## ytfP, Gamma-glutamylcyclotransferase family protein YtfP in Escherichia coli

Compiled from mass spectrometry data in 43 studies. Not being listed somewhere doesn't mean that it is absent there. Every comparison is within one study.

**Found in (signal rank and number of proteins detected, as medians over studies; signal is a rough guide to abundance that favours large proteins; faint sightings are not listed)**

  cultured cells (Escherichia coli with Escherichia phage hildybeyeler); #980 of 2400 (1 study)
  cultured cells; #950 of 1900 (38 studies, middle half 770 to 1100)
  cultured cells (Escherichia coli with Piromyces finnis); #1100 of 1600 (1 study)
  biofilm; #1300 of 2100 (2 studies, 1200 to 1300)

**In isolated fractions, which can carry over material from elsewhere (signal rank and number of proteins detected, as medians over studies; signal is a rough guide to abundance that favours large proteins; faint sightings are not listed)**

  cultured cells, insoluble fraction; #290 of 2100 (1 study)
  cultured cells, soluble fraction; #590 of 2100 (1 study)

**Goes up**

  miaA deletion vs wild type [extraintestinal pathogenic Escherichia coli strain UTI89 grown in LB to mid-log phase]: quantified only in miaA deletion (n=3)
  Resc4 expression vs natural metC expression [soluble fraction of E. coli delta metC cells grown in minimal medium to stationary phase]: 1.7-fold (n=3)

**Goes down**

  90 min outgrowth vs stationary phase (0 min) [Escherichia coli K-12 cells growing in LB]: 20-fold (n=2)
  K4M* strain vs K4e parental strain, during mevalonate production [engineered formatotrophic Escherichia coli K4 strains carrying the mevalonate pathway plasmid]: 2.6-fold (n=4)
  evolved K4Me2 vs K4e parental strain, during mevalonate production [engineered formatotrophic Escherichia coli K4 strains carrying the mevalonate pathway plasmid]: 4.9-fold (n=4)